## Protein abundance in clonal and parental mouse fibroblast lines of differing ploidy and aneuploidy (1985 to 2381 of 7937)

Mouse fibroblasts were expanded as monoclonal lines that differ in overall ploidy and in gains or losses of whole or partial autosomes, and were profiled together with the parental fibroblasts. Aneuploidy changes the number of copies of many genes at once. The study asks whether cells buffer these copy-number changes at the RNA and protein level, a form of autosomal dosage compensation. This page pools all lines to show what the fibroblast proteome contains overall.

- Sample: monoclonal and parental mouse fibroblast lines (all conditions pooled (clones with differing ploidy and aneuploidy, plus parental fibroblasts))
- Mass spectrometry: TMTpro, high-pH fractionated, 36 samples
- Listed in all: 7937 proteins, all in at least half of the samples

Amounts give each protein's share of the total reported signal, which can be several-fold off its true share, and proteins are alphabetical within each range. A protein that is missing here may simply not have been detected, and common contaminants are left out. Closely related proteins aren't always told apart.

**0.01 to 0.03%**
- Aaas, Aladin [P58742]
- Abcf3, ATP-binding cassette sub-family F member 3 [Q8K268]
- Acap2, Arf-GAP with coiled-coil, ANK repeat and PH domain-containing protein [A0A338P6P6]
- Acot7, submitted name: Acyl-CoA thioesterase 7 [E9PYH2]
- Actr10, Actin-related protein 10 [Q9QZB7]
- Ada, Adenosine deaminase [P03958]
- Ado, 2-aminoethanethiol dioxygenase [Q6PDY2]
- Adpgk, submitted name: ADP-dependent glucokinase [A0A1L1SSF2]
- Afap1, Actin filament-associated protein 1 [Q80YS6]
- Agpat4, 1-acyl-sn-glycerol-3-phosphate acyltransferase delta [Q8K4X7]
- Akr1b8, Aldose reductase-related protein 2 [P45377]
- Akt2, non-specific serine/threonine protein kinase [Q3TY95]
- Aldh3a2, Aldehyde dehydrogenase [B1ATI0]
- Ank2, submitted name: Ankyrin 2, brain [S4R2R5]
- Ankrd17, Ankyrin repeat domain-containing protein 17 [Q99NH0]
- Ap3s1, AP-3 complex subunit sigma-1 [Q9DCR2]
- Apeh, Acylamino-acid-releasing enzyme [Q8R146]
- Arf1, ADP-ribosylation factor 1 [P84078]
- Arl1, ADP-ribosylation factor-like protein 1 [Q14AC7]
- Arl3, ADP-ribosylation factor-like protein 3 [Q9WUL7]
- Armc10, Armadillo repeat-containing protein 10 [Q9D0L7]
- Asl, Argininosuccinate lyase [Q3UUH0]
- Atad1, Outer mitochondrial transmembrane helix translocase [Q9D5T0]
- Atg3, Ubiquitin-like-conjugating enzyme ATG3 [Q9CPX6]
- Atp5f1d, ATP synthase F1 subunit delta [Q9D0J2]
- Atp5f1e, ATP synthase F(1) complex subunit epsilon, mitochondrial [P56382]
- Atp5mf, ATP synthase F(0) complex subunit f, mitochondrial [P56135]
- Atp6v0a1, V-type proton ATPase 116 kDa subunit a 1 [Q9Z1G4]
- Atp6v1h, V-type proton ATPase subunit H [Q8BVE3]
- Baiap2, Brain-specific angiogenesis inhibitor 1-associated protein 2 [B1AZ46]
- Bak1, Bcl-2 homologous antagonist/killer [O08734]
- Bcas2, Pre-mRNA-splicing factor SPF27 [Q9D287]
- Bckdha, 2-oxoisovalerate dehydrogenase subunit alpha [Q3U3J1]
- Blvrb, NAD(P)-binding domain-containing protein [Q3U6G1]
- Brd4, submitted name: Bromodomain containing 4 [Q3UH70]
- Brk1, Protein BRICK1 [Q91VR8]
- Casp8, submitted name: Caspase 8 [A0A087WQT6]
- Cbr3, Carbonyl reductase [NADPH] 3 [Q8K354]
- Cdc23, submitted name: CDC23 cell division cycle 23 [G3X8W7]
- Cdc42bpa, non-specific serine/threonine protein kinase [A0A1D5RLQ9]
- Chid1, Chitinase domain-containing protein 1 [A0A0R4J242]
- Chmp5, Charged multivesicular body protein 5 [Q9D7S9]
- Chp1, Calcineurin B homologous protein 1 [P61022]
- Cisd2, CDGSH iron-sulfur domain-containing protein 2 [Q9CQB5]
- Ckb, Creatine kinase B-type [Q04447]
- Cmtr1, Cap-specific mRNA (nucleoside-2'-O-)-methyltransferase 1 [Q9DBC3]
- Cnot9, CCR4-NOT transcription complex subunit 9 [Q9JKY0]
- Col16a1, Collagen alpha-1(XVI) chain [Q8BLX7]
- Col4a1, Collagen alpha-1(IV) chain [P02463]
- Cops6, COP9 signalosome complex subunit 6 [O88545]
- Copz2, Coatomer subunit zeta-2 [Q9JHH9]
- Cpq, Carboxypeptidase Q [Q9WVJ3]
- Cpsf2, Cleavage and polyadenylation specificity factor subunit 2 [O35218]
- Cr1l, Complement component receptor 1-like protein [Q64735]
- Crat, Carnitine O-acetyltransferase [P47934]
- Cstb, Cystatin-B [Q62426]
- Cstf3, Cleavage stimulation factor subunit 3 [Q99LI7]
- Cul4a, Cullin-4A [Q3TCH7]
- Cwc22, Pre-mRNA-splicing factor CWC22 homolog [Q8C5N3]
- Dad1, Dolichyl-diphosphooligosaccharide--protein glycosyltransferase subunit DAD1 [P61804]
- Dbi, Acyl-CoA-binding protein [Q3ULV8]
- Dcps, m7GpppX diphosphatase [Q9DAR7]
- Dctn4, Dynactin subunit 4 [Q8CBY8]
- Dennd4c, DENN domain-containing protein 4C [A6H8H2]
- Denr, Density-regulated protein [Q9CQJ6]
- Dnajc11, DnaJ homolog subfamily C member 11 [Q5U458]
- Dock5, Dedicator of cytokinesis protein 5 [B2RY04]
- Ecm1, submitted name: Extracellular matrix protein 1 [F8WI14]
- Edil3, EGF-like repeat and discoidin I-like domain-containing protein 3 [O35474]
- Eif2b4, Translation initiation factor eIF2B subunit delta [Q61749]
- Eif3k, Eukaryotic translation initiation factor 3 subunit K [Q9DBZ5]
- Eif4g3, submitted name: Eukaryotic translation initiation factor 4 gamma, 3 [A0A0N4SVL0]
- Eif6, Eukaryotic translation initiation factor 6 [Q3U818]
- Emilin1, EMILIN-1 [Q3U254]
- Epha2, Ephrin type-A receptor 2 [Q03145]
- Eps8, SH3 domain-containing protein [Q3U2Z5]
- Ergic3, Endoplasmic reticulum-Golgi intermediate compartment protein 3 [Q9CQE7]
- Exoc6b, Exocyst complex component 6B [A6H5Z3]
- Ext2, Exostosin glycosyltransferase 2 [Q3UDB5]
- Fam136a, Protein FAM136A [Q9CR98]
- fau, submitted name: Fau protein [Q91V99]
- Fzd2, Frizzled-2 [Q9JIP6]
- gag-pol, submitted name: Putative gag-pol protein [A0A346I7J8]
- Glce, D-glucuronyl C5-epimerase [Q9EPS3]
- Glyr1, Cytokine-like nuclear factor N-PAC [D3YYT1]
- Gmppb, Mannose-1-phosphate guanylyltransferase catalytic subunit beta [Q8BTZ7]
- Gng12, Guanine nucleotide-binding protein subunit gamma [A0A0N4SW28]
- Gnl2, Nucleolar GTP-binding protein 2 [Q3UJL0]
- Gnpda2, Glucosamine-6-phosphate deaminase 2 [Q9CRC9]
- Gps1, submitted name: G protein pathway suppressor 1 [G3UXW9]
- Gpx1, Glutathione peroxidase 1 [P11352]
- Gtf3c1, General transcription factor 3C polypeptide 1 [Q8K284]
- Gtpbp1, GTP-binding protein 1 [O08582]
- H1f10, submitted name: H1 histone family, member X [Q80ZM5]
- H1f2, submitted name: Histone cluster 1, H1c [Q5SZA3]
- Hibadh, 3-hydroxyisobutyrate dehydrogenase, mitochondrial [Q99L13]
- Hibch, 3-hydroxyisobutyryl-CoA hydrolase, mitochondrial [Q8QZS1]
- Hras, GTPase HRas [Q61411]
- Hsdl2, Hydroxysteroid dehydrogenase-like protein 2 [Q2TPA8]
- Hspa12a, Heat shock 70 kDa protein 12A [Q8K0U4]
- Htatip2, Oxidoreductase HTATIP2 [Q3U816]
- Htra2, PDZ domain-containing protein [Q3UJR3]
- Ifi211, Interferon-activable protein 211 [P0DOV1]
- Igfbp4, Insulin-like growth factor-binding protein 4 [P47879]
- il6st, submitted name: Interleukin-6 signal transductor [H6WCS3]
- Ilkap, Integrin-linked kinase-associated serine/threonine phosphatase 2C [Q8R0F6]
- Ilvbl, 2-hydroxyacyl-CoA lyase 2 [Q8BU33]
- Iqsec1, submitted name: IQ motif and Sec7 domain 1 [E9PUA3]
- Itm2b, Integral membrane protein 2B [O89051]
- K3W4T3, V-type proton ATPase subunit a
- K4DI59, DNA ligase
- Kdm1a, Lysine-specific histone demethylase [A3KG93]
- Las1l, Ribosomal biogenesis protein LAS1L [A2BE28]
- Lemd3, submitted name: LEM domain containing 3 [D3YU56]
- Lin7c, Protein lin-7 homolog C [O88952]
- Lipa, Lipase [Q3TEL5]
- Lix1l, submitted name: Lix1-like [G3X9C8]
- Lsm14a, Protein LSM14 homolog A [Q8K2F8]
- Ltn1, E3 ubiquitin-protein ligase listerin [Q6A009]
- Lyar, Cell growth-regulating nucleolar protein [Q08288]
- Lztfl1, Leucine zipper transcription factor-like protein 1 [Q9JHQ5]
- Man1a2, Mannosyl-oligosaccharide 1,2-alpha-mannosidase IB [P39098]
- Man1b1, Endoplasmic reticulum mannosyl-oligosaccharide 1,2-alpha-mannosidase [A2AJ15]
- Manba, Beta-mannosidase [A0A0R4J092]
- Map2k3, Dual specificity mitogen-activated protein kinase kinase 3 [O09110]
- Mapk14, Mitogen-activated protein kinase 14 [P47811]
- Mbnl2, submitted name: Muscleblind-like 2 isoform 3 [D0EX61]
- Mms19, MMS19 nucleotide excision repair protein homolog [Q9D071]
- Mospd2, submitted name: Motile sperm domain containing 2 [B1AU74]
- Mphosph10, U3 small nucleolar ribonucleoprotein protein MPP10 [Q810V0]
- Mrpl11, Large ribosomal subunit protein uL11m [Q9CQF0]
- Mrpl13, Large ribosomal subunit protein uL13m [Q9D1P0]
- Mrps15, Small ribosomal subunit protein uS15m [Q9DC71]
- Mrps6, Small ribosomal subunit protein bS6m [P58064]
- Mrto4, Ribosome assembly factor mrt4 [A2AMU9]
- Mtx2, submitted name: Metaxin 2 [Q2M4G1]
- Mxra8, Matrix remodeling-associated protein 8 [Q9DBV4]
- Myo7a, Unconventional myosin-VIIa [P97479]
- Naa10, N-terminal amino-acid N(alpha)-acetyltransferase NatA [Q540H0]
- Naalad2, submitted name: N-acetylated alpha-linked acidic dipeptidase 2 [G3UWC2]
- Nab2, NGFI-A-binding protein 2 [Q3TBL2]
- Naxd, ATP-dependent (S)-NAD(P)H-hydrate dehydratase [K3W4M4]
- Naxe, NAD(P)H-hydrate epimerase [Q8K4Z3]
- Nck1, SH2/SH3 adapter protein Nck1 [Q99M51]
- Ncs1, Neuronal calcium sensor 1 [Q8BNY6]
- Ncstn, Nicastrin [Q6ZQF2]
- Ndufa13, NADH dehydrogenase [ubiquinone] 1 alpha subcomplex subunit 13 [Q9ERS2]
- Ndufc2, NADH dehydrogenase [ubiquinone] 1 subunit C2 [Q9CQ54]
- Ndufs5, NADH dehydrogenase [ubiquinone] iron-sulfur protein 5 [Q99LY9]
- Ndufs6, NADH dehydrogenase [ubiquinone] iron-sulfur protein 6, mitochondrial [P52503]
- Nf1, Neurofibromin [Q04690]
- Nfix, Nuclear factor 1 [Q3TYK3]
- Nif3l1, NIF3-like protein 1 [Q9EQ80]
- Nifk, MKI67 FHA domain-interacting nucleolar phosphoprotein [Q91VE6]
- Nipbl, Nipped-B-like protein [Q6KCD5]
- Nisch, Nischarin [Q80TM9]
- Nit2, Omega-amidase NIT2 [Q9JHW2]
- Nol11, Nucleolar protein 11 [Q8BJW5]
- Nol6, Nucleolar protein 6 [Q8R5K4]
- Nr3c1, Glucocorticoid receptor [P06537]
- Nt5dc3, 5'-nucleotidase domain-containing protein 3 [Q3UHB1]
- Nucks1, Nuclear ubiquitous casein and cyclin-dependent kinase substrate 1 [Q80XU3]
- Nufip2, FMR1-interacting protein NUFIP2 [Q5F2E7]
- Nup35, Nucleoporin NUP35 [Q8R4R6]
- Oga, Protein O-GlcNAcase [Q9EQQ9]
- Os9, Protein OS-9 [Q8K2C7]
- Ostf1, Osteoclast-stimulating factor 1 [Q62422]
- Pak1ip1, p21-activated protein kinase-interacting protein 1 [Q9DCE5]
- Pcbd2, 4a-hydroxytetrahydrobiopterin dehydratase [A0A0R4J1R7]
- Pcnt, submitted name: Pericentrin (kendrin) [F8VPV0]
- Pdcd6, Programmed cell death protein 6 [P12815]
- Pdp1, [Pyruvate dehydrogenase [acetyl-transferring]]-phosphatase 1, mitochondrial [A2AJQ0]
- Pdpr, Pyruvate dehydrogenase phosphatase regulatory subunit, mitochondrial [Q7TSQ8]
- Pik3r4, Phosphoinositide 3-kinase regulatory subunit 4 [Q8VD65]
- Pla2g15, Lysosomal phospholipase A and acyltransferase [Q8VEB4]
- Plcg1, 1-phosphatidylinositol 4,5-bisphosphate phosphodiesterase gamma-1 [Q62077]
- Plekho2, Pleckstrin homology domain-containing family O member 2 [Q8K124]
- Plpbp, Pyridoxal phosphate homeostasis protein [Q3UYN1]
- Pmpcb, Mitochondrial-processing peptidase subunit beta [Q9CXT8]
- Ppig, Peptidyl-prolyl cis-trans isomerase G [A2AR02]
- Ppp5c, Serine/threonine-protein phosphatase 5 [Q60676]
- Ppp6c, Serine/threonine-protein phosphatase 6 catalytic subunit [Q9CQR6]
- Ppt1, Palmitoyl-protein thioesterase 1 [Q8VBX5]
- Praf2, PRA1 family protein 2 [Q9JIG8]
- Prcp, Lysosomal Pro-X carboxypeptidase [Q7TMR0]
- Prkra, Interferon-inducible double-stranded RNA-dependent protein kinase activator A [Q9WTX2]
- Prmt5, Protein arginine N-methyltransferase 5 [A0A0R4J049]
- Prpf4, submitted name: PRP4 pre-mRNA processing factor 4 homolog (Yeast) [Q059T9]
- Prune2, Protein prune homolog 2 [Q52KR3]
- Psmb3, Proteasome subunit beta [Q545G0]
- Psme2, Proteasome activator complex subunit 2 [P97372]
- Ptpn1, Tyrosine-protein phosphatase non-receptor type 1 [P35821]
- Ptpn9, Tyrosine-protein phosphatase non-receptor type 9 [O35239]
- Purb, Transcriptional regulator protein Pur-beta [O35295]
- Pwp2, submitted name: PWP2 periodic tryptophan protein homolog (Yeast) [Q2M1K2]
- Rab21, Ras-related protein Rab-21 [Q0PD35]
- Rars2, Probable arginine--tRNA ligase, mitochondrial [Q3U186]
- Raver1, submitted name: Ribonucleoprotein, PTB-binding 1 [A0A158RFV1]
- Rb1cc1, submitted name: RB1-inducible coiled-coil 1 [B2RX00]
- Rbm10, RNA-binding protein 10 [Q99KG3]
- Rbm12, RNA-binding protein 12 [Q8R4X3]
- Rbm17, Splicing factor 45 [Q8JZX4]
- Rbm22, Pre-mRNA-splicing factor RBM22 [Q8BHS3]
- Rbm6, submitted name: RNA binding motif protein 6 [S4R1W5]
- Rcl1, RNA 3'-terminal phosphate cyclase-like protein [Q9JJT0]
- Rela, Transcription factor p65 [Q04207]
- Rfc2, Replication factor C subunit 2 [Q9WUK4]
- Rhog, Rho-related GTP-binding protein RhoG [P84096]
- Rhot1, Mitochondrial Rho GTPase 1 [Q8BG51]
- Rnps1, RNA-binding protein with serine-rich domain 1 [Q62150]
- Ror2, Tyrosine-protein kinase transmembrane receptor ROR2 [Q3TZP9]
- Rrp1b, Ribosomal RNA processing protein 1 homolog B [Q91YK2]
- Sarnp, SAP domain-containing ribonucleoprotein [Q9D1J3]
- Sbf1, Myotubularin-related protein 5 [Q6ZPE2]
- Sccpdh, Saccharopine dehydrogenase-like oxidoreductase [Q8R127]
- Scyl1, N-terminal kinase-like protein [Q9EQC5]
- Selenof, Selenoprotein F [A0A0R4J0K1]
- Sf3a2, submitted name: Splicing factor 3a, subunit 2 [G3UVU2]
- Sin3a, Paired amphipathic helix protein Sin3a [Q60520]
- Sipa1l1, Signal-induced proliferation-associated 1-like protein 1 [Q8C0T5]
- Slit3, submitted name: Slit homolog 3 (Drosophila) [B2RX06]
- Smpd4, Sphingomyelin phosphodiesterase 4 [Q6ZPR5]
- Snrnp40, U5 small nuclear ribonucleoprotein 40 kDa protein [Q6PE01]
- Srsf11, submitted name: Serine and arginine-rich splicing factor 11 [Q3UIX4]
- Stim1, submitted name: Stromal interaction molecule 1 [A0A1B0GRA5]
- Stk24, non-specific serine/threonine protein kinase [Q3U335]
- Strn3, submitted name: Striatin, calmodulin binding protein 3 [B2RQS1]
- Stx4, Syntaxin-4 [P70452]
- Stx5, Syntaxin-5 [Q8K1E0]
- Syne2, Nesprin-2 [Q6ZWQ0]
- Tacc1, submitted name: Transforming, acidic coiled-coil containing protein 1 [F8VQ95]
- Tbc1d2b, TBC1 domain family member 2B [Q3U0J8]
- Tbc1d5, submitted name: TBC1 domain family, member 5 [A0A286YDB3]
- Tbc1d9b, TBC1 domain family member 9B [Q5SVR0]
- Tbl3, Transducin beta-like protein 3 [Q8C4J7]
- Tex264, Testis-expressed protein 264 homolog [E9Q137]
- Thy1, Thy-1 membrane glycoprotein [Q53YX2]
- Tmed1, Transmembrane emp24 domain-containing protein 1 [Q3V009]
- Tmed4, Transmembrane emp24 domain-containing protein 4 [Q8R1V4]
- Tmem33, Transmembrane protein 33 [Q9CR67]
- Tmf1, TATA element modulatory factor [B9EKI3]
- Tmx2, Thioredoxin-related transmembrane protein 2 [Q9D710]
- Tomm5, Mitochondrial import receptor subunit TOM5 homolog [B1AXP6]
- Trim3, Tripartite motif-containing protein 3 [Q9R1R2]
- Tubg1, Tubulin gamma chain [Q6F4J1]
- Uba3, NEDD8-activating enzyme E1 catalytic subunit [Q8C878]
- Ubfd1, Ubiquitin domain-containing protein UBFD1 [Q78JW9]
- Ubxn4, UBX domain-containing protein 4 [A0A0R4J078]
- Ugt1a7, UDP-glucuronosyltransferase 1A7 [Q6ZQM8]
- Utp14a, U3 small nucleolar RNA-associated protein 14 homolog A [Q640M1]
- Utp15, U3 small nucleolar RNA-associated protein 15 homolog [Q3TN42]
- Vps11, Vacuolar protein sorting-associated protein 11 homolog [Q91W86]
- Vps18, Vacuolar protein sorting-associated protein 18 homolog [Q3UG80]
- Vps51, Vacuolar protein sorting-associated protein 51 homolog [Q3UVL4]
- Vrk1, Serine/threonine-protein kinase VRK1 [Q80X41]
- Wdr18, WD repeat-containing protein 18 [Q4VBE8]
- Wdr3, WD repeat-containing protein 3 [Q8BHB4]
- Wdr33, pre-mRNA 3' end processing protein WDR33 [Q8K4P0]
- Xrcc5, X-ray repair cross-complementing protein 5 [P27641]
- Xrn1, submitted name: 5'-3' exoribonuclease 1 [F8VQ87]
- Yes1, Tyrosine-protein kinase [Q3TJI7]
- Zc3h11a, Zinc finger CCCH domain-containing protein 11A [Q6NZF1]

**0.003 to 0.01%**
- Abi1, submitted name: Abl interactor 1 [J3QNK8]
- Acad10, Acyl-CoA dehydrogenase family member 10 [Q8K370]
- Acox3, Peroxisomal acyl-coenzyme A oxidase 3 [Q9EPL9]
- Appl1, DCC-interacting protein 13-alpha [Q8K3H0]
- Arpc5l, Actin-related protein 2/3 complex subunit 5-like protein [Q9D898]
- Bax, Apoptosis regulator BAX [Q07813]
- Bcap29, B-cell receptor-associated protein 29 [Q61334]
- Bphl, AB hydrolase-1 domain-containing protein [Q3TDN8]
- Brox, BRO1 domain-containing protein BROX [Q8K2Q7]
- Cd63, Tetraspanin [Q8BT06]
- Cdc42ep1, submitted name: CDC42 effector protein (Rho GTPase binding) 1 [A0A0R4J0S1]
- Cebpz, submitted name: CCAAT/enhancer binding protein zeta [A0A0R4J046]
- Cers6, submitted name: Ceramide synthase 6 [H3BL08]
- Cfl2, Cofilin-2 [P45591]
- Chmp3, Charged multivesicular body protein 3 [Q9CQ10]
- Cisd1, CDGSH iron-sulfur domain-containing protein 1 [Q91WS0]
- Cnpy4, Protein canopy homolog 4 [Q8BQ47]
- Cog1, Conserved oligomeric Golgi complex subunit 1 [Q3TR89]
- Cog3, Conserved oligomeric Golgi complex subunit 3 [Q8CI04]
- Cope, Coatomer subunit epsilon [O89079]
- Copg2, Coatomer subunit gamma-2 [Q9QXK3]
- Copz1, Coatomer subunit zeta-1 [P61924]
- Cpox, Oxygen-dependent coproporphyrinogen-III oxidase, mitochondrial [P36552]
- Cpsf3, Cleavage and polyadenylation specificity factor subunit 3 [Q3U057]
- Csnk1d, Casein kinase I isoform delta [Q3USK2]
- Ctps2, CTP synthase 2 [P70303]
- Cybc1, Cytochrome b-245 chaperone 1 [Q3TYS2]
- Cyrib, CYFIP-related Rac1 interactor B [Q921M7]
- Czib, CXXC motif containing zinc binding protein [Q8BHG2]
- Dazap1, submitted name: DAZ associated protein 1 [Q3UGB5]
- Dcakd, Dephospho-CoA kinase domain-containing protein [Q8BHC4]
- Ddx39a, RNA helicase [Q3T9L0]
- Ddx47, RNA helicase [Q4VBG1]
- Dglucy, submitted name: D-glutamate cyclase [E9QMK9]
- Dhx38, RNA helicase [Q80X98]
- Dnajc19, Mitochondrial import inner membrane translocase subunit TIM14 [Q9CQV7]
- Dnajc7, submitted name: DnaJ heat shock protein family (Hsp40) member C7 [A0A6I8MWX8]
- Elp2, Elongator complex protein 2 [Q91WG4]
- Emc3, ER membrane protein complex subunit 3 [Q99KI3]
- Exoc8, Exocyst complex component 8 [Q6PGF7]
- Farp2, FERM, ARHGEF and pleckstrin domain-containing protein 2 [Q91VS8]
- Fkbp2, peptidylprolyl isomerase [Q3TND1]
- gag, human endogenous retrovirus K endopeptidase [Q61213]
- Gcat, 2-amino-3-ketobutyrate coenzyme A ligase, mitochondrial [O88986]
- Gga1, ADP-ribosylation factor-binding protein GGA1 [Q8R0H9]
- Glt8d1, Glycosyltransferase 8 domain-containing protein 1 [Q6NSU3]
- Gm45927, Secretory carrier-associated membrane protein [B2M0S2]
- Gmfb, Glia maturation factor [A7VJ98]
- Gnb4, Guanine nucleotide-binding protein subunit beta-4 [P29387]
- Golph3, Golgi phosphoprotein 3 [Q9CRA5]
- Gpc4, Glypican-4 [P51655]
- Gpc6, submitted name: Glypican 6 [Q8R3X6]
- Gtf2f1, General transcription factor IIF subunit 1 [Q3THK3]
- Hbs1l, HBS1-like protein [Q69ZS7]
- Hccs, Holocytochrome c-type synthase [Q8BP79]
- Hmgcl, Hydroxymethylglutaryl-CoA lyase, mitochondrial [P38060]
- Hs2st1, Heparan sulfate 2-O-sulfotransferase 1 [Q8R3H7]
- Ints3, Integrator complex subunit 3 [Q7TPD0]
- Kif3b, Kinesin-like protein [Q80U27]
- Kirrel1, Kin of IRRE-like protein 1 [Q80W68]
- Kpna3, Importin subunit alpha [Q543M7]
- Lrrc40, submitted name: Leucine rich repeat containing 40 [A0A0R4J0W6]
- Lsg1, Large subunit GTPase 1 homolog [Q3UM18]
- Mecp2, Methyl-CpG-binding protein 2 [Q9Z2D6]
- Memo1, Protein MEMO1 [Q91VH6]
- Mfap1a, Microfibrillar-associated protein 1A [C0HKD8]
- Mfn1, Mitofusin-1 [Q811U4]
- Mfsd10, Major facilitator superfamily domain-containing protein 10 [Q9D2V8]
- Mgat2, Alpha-1,6-mannosyl-glycoprotein 2-beta-N-acetylglucosaminyltransferase [Q3TXN3]
- Mid1, E3 ubiquitin-protein ligase Midline-1 [O70583]
- mKIAA1021, Phospholipid-transporting ATPase [Q69ZT0]
- mKIAA1402, Hexosyltransferase [Q80TE1]
- Mlkl, Mixed lineage kinase domain-like protein [Q9D2Y4]
- Mrpl15, Large ribosomal subunit protein uL15m [Q9CPR5]
- Mrps7, Small ribosomal subunit protein uS7m [Q80X85]
- Mtch2, Mitochondrial carrier homolog 2 [Q3UA17]
- Nae1, NEDD8-activating enzyme E1 regulatory subunit [Q3UK27]
- Nagk, N-acetyl-D-glucosamine kinase [Q9D997]
- Ncaph, Condensin complex subunit 2 [Q8C156]
- Nek9, non-specific serine/threonine protein kinase [Q69Z43]
- Nop16, Nucleolar protein 16 [D3Z7M5]
- Nrbp1, submitted name: Nuclear receptor binding protein 1 [D3YUV1]
- Nvl, Nuclear valosin-containing protein-like [Q9DBY8]
- Osbpl8, Oxysterol-binding protein-related protein 8 [B9EJ86]
- Pacs1, Phosphofurin acidic cluster sorting protein 1 [Q8K212]
- Paf1, RNA polymerase II-associated factor 1 homolog [Q8K2T8]
- Paip1, submitted name: Polyadenylate binding protein-interacting protein 1 [F6Y616]
- Pcnp, PEST proteolytic signal-containing nuclear protein [Q3UCC5]
- Pdcd10, Programmed cell death protein 10 [Q8VE70]
- Pdcd4, Programmed cell death protein 4 [Q61823]
- Pdzd8, PDZ domain-containing protein 8 [B9EJ80]
- Pex14, Peroxisomal membrane protein PEX14 [Q9R0A0]
- Pfdn6, submitted name: H2-K region protein 2 [Q792E4]
- Pkn1, Serine/threonine-protein kinase N1 [P70268]
- Pold1, DNA polymerase delta catalytic subunit [P52431]
- Postn, Periostin [Q62009]
- Ppp1r12c, Protein phosphatase 1 regulatory subunit 12C [Q3UMT1]
- Ppp1r21, Protein phosphatase 1 regulatory subunit 21 [Q3TDD9]
- Prkcd, Protein kinase C delta type [P28867]
- Pum2, Pumilio homolog 2 [Q80U58]
- Q8C3W1, Uncharacterized protein C1orf198 homolog
- Rbm26, RNA-binding protein 26 [Q6NZN0]
- Rbm5, RNA-binding protein 5 [Q91YE7]
- Rdh11, Retinol dehydrogenase 11 [Q9QYF1]
- Rer1, Protein RER1 [Q9CQU3]
- Ric8a, Chaperone Ric-8A [Q3TIR3]
- Rraga, Ras-related GTP-binding protein A [Q80X95]
- Seh1l, Nucleoporin SEH1 [Q8R2U0]
- Slc12a7, Solute carrier family 12 member 7 [Q9WVL3]
- Slc39a7, Zinc transporter SLC39A7 [A0A068BIT0]
- Slc7a5, Large neutral amino acids transporter small subunit 1 [Q3UQM7]
- Smarcd2, DM2 domain-containing protein [Q3TXH6]
- SRGAP2, submitted name: SRGAP2 [A0A2X0SZ45]
- Srpk1, non-specific serine/threonine protein kinase [Q3UB06]
- Ssbp1, Single-stranded DNA-binding protein [Q8R2K3]
- Stam, Signal transducing adapter molecule 1 [Q3UMC8]
- Stx8, Syntaxin-8 [O88983]
- Supv3l1, ATP-dependent RNA helicase SUPV3L1, mitochondrial [Q80YD1]
- Tbl1x, F-box-like/WD repeat-containing protein TBL1X [Q9QXE7]
- Tfip11, Tuftelin-interacting protein 11 [Q3TTV6]
- Timm13, Mitochondrial import inner membrane translocase subunit Tim13 [P62075]
- Timm9, Mitochondrial import inner membrane translocase subunit Tim9 [Q9WV98]
- Tmed5, Transmembrane emp24 domain-containing protein 5 [A2RS96]
- Tmx4, Thioredoxin-related transmembrane protein 4 [Q8C0L0]
- Trappc3, Trafficking protein particle complex subunit 3 [O55013]
- Trim47, E3 ubiquitin-protein ligase TRIM47 [Q8C0E3]
- Tsc22d2, TSC22 domain family protein 2 [E9Q7M2]
- Tsg101, Tumor susceptibility gene 101 protein [Q3UCW0]
- Ube2v2, Ubiquitin-conjugating enzyme E2 variant 2 [Q4VBX4]
- Ube2z, Ubiquitin-conjugating enzyme E2 Z [Q3UE37]
- Uqcrq, Cytochrome b-c1 complex subunit 8 [Q9CQ69]
- Usp39, Ubiquitin carboxyl-terminal hydrolase 39 [Q3TIX9]
- Utp18, submitted name: UTP18, small subunit (SSU) processome component, homolog (Yeast) [Q3U3Q3]
- Wdr12, Ribosome biogenesis protein WDR12 [Q4V9X1]
- Wdr82, WD repeat-containing protein 82 [Q8BFQ4]